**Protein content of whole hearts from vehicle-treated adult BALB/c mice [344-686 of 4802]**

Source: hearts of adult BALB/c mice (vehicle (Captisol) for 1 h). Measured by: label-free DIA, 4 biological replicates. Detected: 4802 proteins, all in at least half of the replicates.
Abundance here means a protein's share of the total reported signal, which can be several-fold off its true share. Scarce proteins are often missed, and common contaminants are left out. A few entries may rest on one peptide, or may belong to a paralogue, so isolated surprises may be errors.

344. Reep5 – Receptor expression-enhancing protein [0.023%]
345. Ppa2 – Inorganic pyrophosphatase 2, mitochondrial [0.023%]
346. Fam162a – Protein FAM162A [0.023%]
347. Hspg2 – Basement membrane-specific heparan sulfate proteoglycan core protein [0.023%]
348. Cavin2 – Caveolae-associated protein 2 [0.023%]
349. Rtn2 – Reticulon [0.022%]
350. Sptan1 – Spectrin alpha chain, non-erythrocytic 1 [0.022%]
351. Cav1 – Caveolin-1 [0.022%]
352. Ddx17 – Probable ATP-dependent RNA helicase DDX17 [0.022%]
353. Anxa2 – Annexin A2 [0.022%]
354. Mtch2 – Mitochondrial carrier homolog 2 [0.022%]
355. Pcca – Propionyl-CoA carboxylase alpha chain, mitochondrial [0.022%]
356. Gyg1 – Glycogenin-1 [0.022%]
357. Eci2 – Enoyl-CoA delta isomerase 2 [0.022%]
358. Hint1 – Adenosine 5'-monophosphoramidase HINT1 [0.022%]
359. Pdk1 – [Pyruvate dehydrogenase (acetyl-transferring)] kinase isozyme 1, mitochondrial [0.021%]
360. Macrod1 – ADP-ribose glycohydrolase MACROD1 [0.021%]
361. Ehd1 – EH domain-containing protein 1 [0.021%]
362. Hnrnpa2b1 – Heterogeneous nuclear ribonucleoproteins A2/B1 [0.021%]
363. Gstk1 – Glutathione S-transferase kappa 1 [0.021%]
364. Tbrg4 – FAST kinase domain-containing protein 4 [0.021%]
365. Fam177a1 – Protein FAM177A1 [0.021%, found in 3 of 4]
366. Rpl4 – Large ribosomal subunit protein uL4 [0.021%]
367. Glo1 – Lactoylglutathione lyase [0.021%]
368. Ehd2 – EH domain-containing protein 2 [0.021%]
369. Mif – Macrophage migration inhibitory factor [0.021%]
370. Rasip1 – Ras-interacting protein 1 [0.021%, found in 3 of 4]
371. Opa1 – Dynamin-like GTPase OPA1, mitochondrial [0.021%]
372. Ogdhl – 2-oxoglutarate dehydrogenase-like, mitochondrial [0.021%]
373. Glud1 – Glutamate dehydrogenase 1, mitochondrial [0.02%]
374. Hspa2 – Heat shock-related 70 kDa protein 2 [0.02%]
375. Rab11a – Ras-related protein Rab-11A [0.02%]
376. Col6a3 – Collagen alpha-3(VI) chain [0.02%]
377. Sorbs1 – Sorbin and SH3 domain containing 1 [0.02%]
378. Hnrnpl – Heterogeneous nuclear ribonucleoprotein L [0.02%]
379. Dnm1l – Dynamin-1-like protein [0.02%]
380. Ctnna1 – Catenin alpha-1 [0.02%]
381. Pgm5 – Phosphoglucomutase-like protein 5 [0.02%]
382. Hsp90aa1 – Heat shock protein HSP 90-alpha [0.02%]
383. Rack1 – Small ribosomal subunit protein RACK1 [0.02%]
384. Cox7a2l – Cytochrome c oxidase subunit 7A2-like, mitochondrial [0.02%]
385. Mmut – Methylmalonyl-CoA mutase, mitochondrial [0.02%]
386. Ppil4 – Peptidyl-prolyl cis-trans isomerase-like 4 [0.02%, found in 3 of 4]
387. Ass1 – Argininosuccinate synthase [0.02%, found in 3 of 4]
388. Mcur1 – Mitochondrial calcium uniporter regulator 1 [0.02%]
389. Smyd1 – Histone-lysine N-methyltransferase Smyd1 [0.02%]
390. Lmna – Prelamin-A/C [0.019%]
391. Ran – GTP-binding nuclear protein Ran [0.019%]
392. Ppib – Peptidyl-prolyl cis-trans isomerase B [0.019%]
393. Mtx2 – Metaxin-2 [0.019%]
394. Pdia3 – Protein disulfide-isomerase A3 [0.019%]
395. Adss1 – Adenylosuccinate synthetase isozyme 1 [0.019%]
396. Clpb – Mitochondrial disaggregase [0.019%]
397. Uqcr11 – Cytochrome b-c1 complex subunit 10 [0.019%]
398. Ddt – D-dopachrome decarboxylase [0.019%]
399. Rps16 – Small ribosomal subunit protein uS9 [0.019%]
400. Fn1 – Fibronectin [0.019%]
401. Eif5a – Eukaryotic translation initiation factor 5A-1 [0.019%]
402. Rpl11 – Large ribosomal subunit protein uL5 [0.019%]
403. Bsg – Basigin [0.018%]
404. Slk – STE20-like serine/threonine-protein kinase [0.018%, found in 3 of 4]
405. Mtnd4 – NADH-ubiquinone oxidoreductase chain 4 [0.018%]
406. Dbt – Lipoamide acyltransferase component of branched-chain alpha-keto acid dehydrogenase complex, mitochondrial [0.018%]
407. Fdxr – NADPH:adrenodoxin oxidoreductase, mitochondrial [0.018%]
408. Arf3 – ADP-ribosylation factor 3 [0.018%]
409. Ube2l3 – Ubiquitin-conjugating enzyme E2 L3 [0.018%]
410. Plin4 – Perilipin-4 [0.018%]
411. Snrpa1 – U2 small nuclear ribonucleoprotein A' [0.018%, found in 2 of 4]
412. Rpl13 – Large ribosomal subunit protein eL13 [0.018%]
413. Lamb2 – Laminin subunit beta-2 [0.018%]
414. Atp5f1e – ATP synthase F(1) complex subunit epsilon, mitochondrial [0.018%]
415. Fga – Fibrinogen alpha chain [0.018%]
416. Hsdl2 – Hydroxysteroid dehydrogenase-like protein 2 [0.017%]
417. Ablim1 – Actin-binding LIM protein 1 [0.017%]
418. Rps13 – Small ribosomal subunit protein uS15 [0.017%]
419. Ppp2r1a – Serine/threonine-protein phosphatase 2A 65 kDa regulatory subunit A alpha isoform [0.017%]
420. Sgca – Alpha-sarcoglycan [0.017%]
421. Ttr – Transthyretin [0.017%]
422. Atp1a2 – Sodium/potassium-transporting ATPase subunit alpha-2 [0.017%]
423. Esd – S-formylglutathione hydrolase [0.017%]
424. Wdr1 – WD repeat-containing protein 1 [0.017%]
425. Sec16a – Protein transport protein Sec16A [0.017%]
426. Rps18 – Small ribosomal subunit protein uS13 [0.017%]
427. Rplp0 – 60S acidic ribosomal protein P0 [0.017%]
428. Cox6a1 – Cytochrome c oxidase subunit 6A1, mitochondrial [0.017%]
429. Fundc2 – FUN14 domain-containing protein 2 [0.017%]
430. Golgb1 – Golgin B1 [0.017%]
431. Hk2 – Hexokinase-2 [0.017%]
432. Rab1a – Ras-related protein Rab-1A [0.017%]
433. Ube2n – Ubiquitin-conjugating enzyme E2 N [0.017%]
434. Myh9 – Myosin-9 [0.017%]
435. Lonp1 – Lon protease homolog, mitochondrial [0.016%]
436. Hspb2 – Heat shock protein beta-2 [0.016%]
437. Mccc2 – Methylcrotonoyl-CoA carboxylase beta chain, mitochondrial [0.016%]
438. Ywhaz – 14-3-3 protein zeta/delta [0.016%]
439. Rpl18 – Large ribosomal subunit protein eL18 [0.016%]
440. Rps9 – Small ribosomal subunit protein uS4 [0.016%]
441. Aldh1b1 – Aldehyde dehydrogenase X, mitochondrial [0.016%]
442. Clybl – Citramalyl-CoA lyase, mitochondrial [0.016%]
443. Bckdha – 2-oxoisovalerate dehydrogenase subunit alpha [0.016%]
444. Dglucy – D-glutamate cyclase, mitochondrial [0.016%]
445. Ndufv3 – NADH dehydrogenase [ubiquinone] flavoprotein 3, mitochondrial [0.016%]
446. Ak2 – Adenylate kinase 2, mitochondrial [0.016%]
447. Rpl13a – Large ribosomal subunit protein uL13 [0.016%]
448. Nudc – Nuclear migration protein nudC [0.016%]
449. Eif4a1 – Eukaryotic initiation factor 4A-I [0.016%]
450. Mtatp6 – ATP synthase F(0) complex subunit a [0.016%]
451. Micos13 – MICOS complex subunit MIC13 [0.016%]
452. Agl – Glycogen debranching enzyme [0.016%]
453. Srsf3 – Serine/arginine-rich splicing factor 3 [0.015%]
454. Lyrm9 – LYR motif-containing protein 9 [0.015%]
455. Pals2 – Protein PALS2 [0.015%, found in 3 of 4]
456. Cfl1 – Cofilin-1 [0.015%]
457. Hspb8 – Heat shock protein beta-8 [0.015%]
458. Fbn1 – Fibrillin-1 [0.015%]
459. Coq10a – Coenzyme Q-binding protein COQ10 homolog B, mitochondrial [0.015%]
460. Lmod3 – Leiomodin-3 [0.015%, found in 3 of 4]
461. Myo18b – Myosin XVIIIb [0.015%, found in 3 of 4]
462. Ugp2 – UTP--glucose-1-phosphate uridylyltransferase [0.015%]
463. Msra – Mitochondrial peptide methionine sulfoxide reductase [0.015%]
464. Myl6 – Myl6 protein [0.015%]
465. Grpel1 – GrpE protein homolog 1, mitochondrial [0.015%]
466. Ywhag – 14-3-3 protein gamma [0.015%]
467. Cmya5 – Cardiomyopathy-associated protein 5 [0.015%]
468. Coq7 – NADPH-dependent 3-demethoxyubiquinone 3-hydroxylase, mitochondrial [0.015%]
469. Snd1 – Staphylococcal nuclease domain-containing protein 1 [0.015%, found in 3 of 4]
470. Rpl7a – Large ribosomal subunit protein eL8 [0.015%]
471. Dsg2 – Desmoglein-2 [0.015%]
472. Ppif – Peptidyl-prolyl cis-trans isomerase F, mitochondrial [0.015%]
473. Plpbp – Pyridoxal phosphate homeostasis protein [0.015%]
474. Fkbp3 – Peptidyl-prolyl cis-trans isomerase FKBP3 [0.015%]
475. Hnrnpu – Heterogeneous nuclear ribonucleoprotein U [0.015%]
476. Hsd17b8 – (3R)-3-hydroxyacyl-CoA dehydrogenase [0.015%]
477. Psmb6 – Proteasome subunit beta type-6 [0.014%]
478. Hspb7 – Heat shock protein beta-7 [0.014%]
479. Cul2 – Cullin-2 [0.014%]
480. Ago2 – Protein argonaute-2 [0.014%]
481. Q3U452 – ATP synthase subunit alpha [0.014%]
482. Trub1 – Pseudouridylate synthase TRUB1 [0.014%, found in 3 of 4]
483. Ndufa11 – NADH dehydrogenase [ubiquinone] 1 alpha subcomplex subunit 11 [0.014%]
484. Rpl27 – Large ribosomal subunit protein eL27 [0.014%]
485. Oat – Ornithine aminotransferase [0.014%]
486. Acadsb – Short/branched chain specific acyl-CoA dehydrogenase, mitochondrial [0.014%]
487. Ddb1 – DNA damage-binding protein 1 [0.014%]
488. Tmem65 – Transmembrane protein 65 [0.014%]
489. Ckb – Creatine kinase B-type [0.014%]
490. Eef1d – Elongation factor 1-delta [0.014%]
491. Bphl – Serine hydrolase BPHL [0.014%]
492. Cfh – Complement factor H [0.014%]
493. Sf3b1 – Splicing factor 3B subunit 1 [0.014%]
494. Ppp1r12b – Protein phosphatase 1 regulatory subunit 12B [0.014%]
495. Mrpl33 – Large ribosomal subunit protein bL33m [0.014%]
496. Xdh – Xanthine dehydrogenase/oxidase [0.014%]
497. Rpl7 – Large ribosomal subunit protein uL30 [0.014%]
498. Sgcb – Beta-sarcoglycan [0.014%]
499. Lrpap1 – Alpha-2-macroglobulin receptor-associated protein [0.014%]
500. Fis1 – Mitochondrial fission 1 protein [0.014%]
501. Tubb4b – Tubulin beta-4B chain [0.014%]
502. Efna1 – Ephrin-A1 [0.014%, found in 3 of 4]
503. Map4 – Microtubule-associated protein 4 [0.014%]
504. Thtpa – Thiamine-triphosphatase [0.014%]
505. Anapc2 – Anaphase-promoting complex subunit 2 [0.014%]
506. Rpl27a – Large ribosomal subunit protein uL15 [0.014%]
507. Rab7a – Ras-related protein Rab-7a [0.014%]
508. Hrc – Histidine rich calcium binding protein [0.014%]
509. Rnf213 – E3 ubiquitin-protein ligase RNF213 [0.014%, found in 2 of 4]
510. Ndufaf4 – NADH dehydrogenase [ubiquinone] 1 alpha subcomplex assembly factor 4 [0.014%]
511. Cbr4 – 3-oxoacyl-[acyl-carrier-protein] reductase [0.014%]
512. Speg – Striated muscle-specific serine/threonine-protein kinase [0.014%]
513. Serpinb9 – Leukocyte elastase inhibitor [0.014%]
514. Acad9 – Complex I assembly factor ACAD9, mitochondrial [0.014%]
515. Hsd17b4 – Peroxisomal multifunctional enzyme type 2 [0.014%]
516. Fau – Ubiquitin-like FUBI-ribosomal protein eS30 fusion protein [0.013%]
517. Echdc3 – Enoyl-CoA hydratase domain-containing protein 3, mitochondrial [0.013%]
518. Arhgap10 – Rho GTPase-activating protein 10 [0.013%]
519. Lrpprc – Leucine-rich PPR motif-containing protein, mitochondrial [0.013%]
520. Arcn1 – Coatomer subunit delta [0.013%, found in 3 of 4]
521. Col15a1 – Collagen alpha-1(XV) chain [0.013%]
522. Rpl19 – Large ribosomal subunit protein eL19 [0.013%]
523. Timm13 – Mitochondrial import inner membrane translocase subunit Tim13 [0.013%]
524. Ces1d – Carboxylesterase 1D [0.013%]
525. Gcdh – Glutaryl-CoA dehydrogenase, mitochondrial [0.013%]
526. Letm1 – Mitochondrial proton/calcium exchanger protein [0.013%]
527. Eloc – Elongin-C [0.013%]
528. Pnpla7 – Patatin-like phospholipase domain-containing protein 7 [0.013%, found in 2 of 4]
529. Mtnd5 – NADH-ubiquinone oxidoreductase chain 5 [0.013%]
530. Ube2d3 – Ubiquitin-conjugating enzyme E2 D3 [0.013%]
531. Dars1 – Aspartate--tRNA ligase, cytoplasmic [0.013%]
532. Alad – Delta-aminolevulinic acid dehydratase [0.013%]
533. Cct8 – T-complex protein 1 subunit theta [0.013%]
534. Pdk2 – [Pyruvate dehydrogenase (acetyl-transferring)] kinase isozyme 2, mitochondrial [0.013%]
535. Endog – Endonuclease G, mitochondrial [0.013%]
536. Rab5a – Ras-related protein Rab-5A [0.013%]
537. Iars2 – Isoleucine--tRNA ligase, mitochondrial [0.013%]
538. Cat – Catalase [0.013%]
539. Mapre2 – Microtubule-associated protein RP/EB family member 2 [0.013%]
540. Msn – Moesin [0.013%]
541. Bckdhb – 2-oxoisovalerate dehydrogenase subunit beta, mitochondrial [0.013%]
542. Hint2 – Adenosine 5'-monophosphoramidase HINT2 [0.013%]
543. Art3 – Ecto-ADP-ribosyltransferase 3 [0.013%]
544. Syncrip – Heterogeneous nuclear ribonucleoprotein Q [0.013%]
545. Gnb1 – Guanine nucleotide-binding protein G(I)/G(S)/G(T) subunit beta-1 [0.013%]
546. Rab10 – Ras-related protein Rab-10 [0.013%]
547. Rps8 – Small ribosomal subunit protein eS8 [0.013%]
548. Atp1b3 – Sodium/potassium-transporting ATPase subunit beta-3 [0.013%]
549. Uba1 – Ubiquitin-like modifier-activating enzyme 1 [0.013%]
550. Dlg1 – Disks large homolog 1 [0.013%]
551. Gnb2 – Guanine nucleotide-binding protein G(I)/G(S)/G(T) subunit beta-2 [0.013%]
552. Lum – Lumican [0.013%]
553. Isoc1 – Isochorismatase domain-containing protein 1 [0.013%]
554. Dcn – Decorin [0.013%]
555. Rps3a – Small ribosomal subunit protein eS1 [0.013%]
556. Itgb1 – Integrin beta-1 [0.013%]
557. Rras2 – Ras-related protein R-Ras2 [0.013%]
558. Polg – DNA polymerase subunit gamma-1 [0.013%]
559. Cops4 – COP9 signalosome complex subunit 4 [0.013%]
560. Rilp – Rab-interacting lysosomal protein [0.013%]
561. Akr1b10 – aldose reductase [0.013%]
562. Chchd3 – MICOS complex subunit Mic19 [0.013%]
563. Coq6 – Ubiquinone biosynthesis monooxygenase COQ6, mitochondrial [0.013%]
564. Pygb – Glycogen phosphorylase, brain form [0.013%]
565. Grhpr – Glyoxylate reductase/hydroxypyruvate reductase [0.013%]
566. Tln1 – Talin-1 [0.013%]
567. Aco1 – Cytoplasmic aconitate hydratase [0.013%]
568. Kgd4 – Alpha-ketoglutarate dehydrogenase component 4 [0.013%]
569. Jph2 – Junctophilin-2 [0.013%]
570. Phpt1 – 14 kDa phosphohistidine phosphatase [0.013%]
571. Tuba8 – Tubulin alpha-8 chain [0.013%]
572. Arhgdia – Rho GDP-dissociation inhibitor 1 [0.012%]
573. Rpl22 – Large ribosomal subunit protein eL22 [0.012%]
574. Gfm1 – Elongation factor G, mitochondrial [0.012%]
575. Canx – Calnexin [0.012%]
576. Fam210a – Protein FAM210A [0.012%]
577. Rpl6 – Large ribosomal subunit protein eL6 [0.012%]
578. Eif5 – Eukaryotic translation initiation factor 5 [0.012%]
579. C4b – Complement component 4B (Childo blood group) [0.012%, found in 2 of 4]
580. Postn – Periostin [0.012%]
581. Rpl5 – Large ribosomal subunit protein uL18 [0.012%]
582. Mecp2 – Methyl-CpG-binding protein 2 [0.012%]
583. Rpl8 – Large ribosomal subunit protein uL2 [0.012%]
584. Mpst – 3-mercaptopyruvate sulfurtransferase [0.012%]
585. Pcbp1 – Poly(rC)-binding protein 1 [0.012%]
586. Syne2 – Nesprin-2 [0.012%, found in 3 of 4]
587. Akr1e2 – 1,5-anhydro-D-fructose reductase [0.012%]
588. Akr7a2 – Aflatoxin B1 aldehyde reductase member 2 [0.012%]
589. Ank2 – Ankyrin 2, brain [0.012%]
590. Dnpep – Aspartyl aminopeptidase [0.012%]
591. Rab1b – Ras-related protein Rab-1B [0.012%]
592. Sec24c – SEC24 homolog C, COPII coat complex component [0.012%]
593. Stip1 – Stress-induced-phosphoprotein 1 [0.012%]
594. Ptgr2 – Prostaglandin reductase 2 [0.012%]
595. Tomm22 – Mitochondrial import receptor subunit TOM22 homolog [0.012%]
596. Ist1 – IST1 homolog [0.012%]
597. Txn – Thioredoxin [0.012%]
598. Hspa4l – Heat shock 70 kDa protein 4L [0.012%]
599. Gja1 – Gap junction alpha-1 protein [0.012%]
600. Acot7 – Cytosolic acyl coenzyme A thioester hydrolase [0.012%]
601. Acaa1a – 3-ketoacyl-CoA thiolase A, peroxisomal [0.012%]
602. Eif4g2 – Eukaryotic translation initiation factor 4 gamma 2 [0.012%]
603. Cdh13 – Cadherin-13 [0.012%]
604. Acp1 – Low molecular weight phosphotyrosine protein phosphatase [0.012%]
605. Rps7 – Small ribosomal subunit protein eS7 [0.012%]
606. Tagln2 – Transgelin-2 [0.012%]
607. Mypn – Myopalladin [0.011%, found in 3 of 4]
608. Col1a2 – Collagen alpha-2(I) chain [0.011%]
609. Fgb – Fibrinogen beta chain [0.011%]
610. Nqo1 – NAD(P)H dehydrogenase [quinone] 1 [0.011%]
611. Pgp – Glycerol-3-phosphate phosphatase [0.011%]
612. Dpysl2 – Dihydropyrimidinase-related protein 2 [0.011%]
613. Ywhab – 14-3-3 protein beta/alpha [0.011%]
614. Fry – Protein furry homolog [0.011%, found in 2 of 4]
615. Tpm4 – Tropomyosin alpha-4 chain [0.011%]
616. Surf4 – Surfeit locus protein 4 [0.011%]
617. Plxnb1 – Plexin-B1 [0.011%]
618. Tomm20 – Mitochondrial import receptor subunit TOM20 homolog [0.011%]
619. Xpo5 – Exportin-5 [0.011%]
620. Adh5 – Alcohol dehydrogenase class-3 [0.011%]
621. Acacb – Acetyl-CoA carboxylase 2 [0.011%, found in 3 of 4]
622. Col1a1 – Collagen alpha-1(I) chain [0.011%]
623. Rps6 – Small ribosomal subunit protein eS6 [0.011%]
624. Pygl – Glycogen phosphorylase, liver form [0.011%]
625. Tomm40 – Mitochondrial import receptor subunit TOM40 homolog [0.011%]
626. Gps1 – COP9 signalosome complex subunit 1 [0.011%]
627. Hectd1 – E3 ubiquitin-protein ligase [0.011%]
628. Psap – Prosaposin [0.011%]
629. Bcam – Basal cell adhesion molecule [0.011%]
630. Fgg – Fibrinogen gamma chain [0.011%]
631. Actr2 – Actin-related protein 2 [0.011%]
632. Tcap – Telethonin [0.011%]
633. Arhgef12 – Rho guanine nucleotide exchange factor 12 [0.011%, found in 2 of 4]
634. Cyb5a – Cytochrome b5 [0.011%]
635. Tango2 – Transport and Golgi organization 2 homolog [0.011%]
636. Rpl14 – Large ribosomal subunit protein eL14 [0.011%]
637. Phyhd1 – Phytanoyl-CoA dioxygenase domain-containing protein 1 [0.011%]
638. Tln2 – Tln2 protein [0.011%]
639. Sgcg – Gamma-sarcoglycan [0.011%]
640. Cluh – Clustered mitochondria protein homolog [0.011%, found in 2 of 4]
641. Atox1 – Copper transport protein ATOX1 [0.011%]
642. Acad8 – Isobutyryl-CoA dehydrogenase, mitochondrial [0.011%]
643. Trap1 – Heat shock protein 75 kDa, mitochondrial [0.011%]
644. Col4a2 – Collagen alpha-2(IV) chain [0.011%]
645. Mlycd – Malonyl-CoA decarboxylase, mitochondrial [0.011%]
646. Fahd2a – Oxaloacetate tautomerase Fahd2a, mitochondrial [0.011%]
647. Gp5 – Platelet glycoprotein V [0.011%, found in 3 of 4]
648. Slc8a1 – Sodium/calcium exchanger 1 [0.011%]
649. Rps15a – Small ribosomal subunit protein uS8 [0.011%]
650. Pcbd2 – Pterin-4-alpha-carbinolamine dehydratase 2 [0.011%]
651. Hnrnpc – Heterogeneous nuclear ribonucleoproteins C1/C2 [0.011%]
652. Eef1g – Elongation factor 1-gamma [0.011%]
653. Rps26 – Small ribosomal subunit protein eS26 [0.011%]
654. Serpinb6 – Serpin B6 [0.011%]
655. Apoa2 – Apolipoprotein A-II [0.011%]
656. Tns1 – Tensin-1 [0.011%]
657. Afg3l2 – Mitochondrial inner membrane m-AAA protease component AFG3L2 [0.011%]
658. Timm44 – Mitochondrial import inner membrane translocase subunit TIM44 [0.011%]
659. Pcmt1 – Protein-L-isoaspartate O-methyltransferase [0.011%]
660. Kyat3 – Kynurenine--oxoglutarate transaminase 3 [0.011%]
661. Vapb – Vesicle-associated membrane protein-associated protein B [0.011%]
662. Rps19 – Small ribosomal subunit protein eS19 [0.011%]
663. Dop1b – Protein DOP1B [0.011%, found in 3 of 4]
664. Siglec1 – Sialoadhesin [0.011%, found in 3 of 4]
665. Abcf2 – ATP-binding cassette sub-family F member 2 [0.01%]
666. Hccs – Holocytochrome c-type synthase [0.01%]
667. Pln – Phospholamban [0.01%]
668. Cbr1 – Carbonyl reductase [NADPH] 1 [0.01%]
669. Rps10 – Small ribosomal subunit protein eS10 [0.01%]
670. Rpl12 – Large ribosomal subunit protein uL11 [0.01%]
671. Ccdc22 – Coiled-coil domain-containing protein 22 [0.01%]
672. Ptges2 – Prostaglandin E synthase 2 [0.01%]
673. Fkbp4 – Peptidyl-prolyl cis-trans isomerase FKBP4 [0.01%]
674. Lars1 – Leucine--tRNA ligase, cytoplasmic [0.01%]
675. Mipep – Mitochondrial intermediate peptidase [0.01%]
676. Cyct – Cytochrome c, testis-specific [0.01%]
677. Isoc2a – Isochorismatase domain-containing protein 2A [0.01%]
678. Calr – Calreticulin [0.01%]
679. Rgl2 – Ral guanine nucleotide dissociation stimulator-like 2 [0.01%]
680. H3c2 – Histone H3.2 [0.01%]
681. Bcl2l13 – Bcl-2-like protein 13 [0.01%]
682. Atp8a1 – Phospholipid-transporting ATPase IA [0.01%, found in 3 of 4]
683. Sri – Sorcin [0.01%]
684. Nit2 – Omega-amidase NIT2 [0.01%]
685. Fth1 – Ferritin heavy chain [0.01%]
686. Cavin4 – Caveolae-associated protein 4 [0.01%]